== proX – Glycine/betaine/proline transport protein (ABC superfamily, peri_bind) in Klebsiella pneumoniae ==

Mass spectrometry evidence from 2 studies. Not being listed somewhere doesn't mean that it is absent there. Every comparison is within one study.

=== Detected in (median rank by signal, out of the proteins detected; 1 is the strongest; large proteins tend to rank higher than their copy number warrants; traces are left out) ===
- cultured cells; #850 of 1900 (2 studies, 810 to 890)

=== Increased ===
- resistant vs sensitive strain, both grown with 5.8 µmol/L PaDBS1R1 [PaDBS1R1-resistant Klebsiella pneumoniae grown in LB medium vs PaDBS1R1-sensitive Klebsiella pneumoniae grown in LB medium]: 4.2x (n=3)

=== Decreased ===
- PaDBS1R1 (5.8 µmol/L) vs untreated, in sensitive strain [PaDBS1R1-sensitive Klebsiella pneumoniae grown in LB medium]: 1.7x (n=3)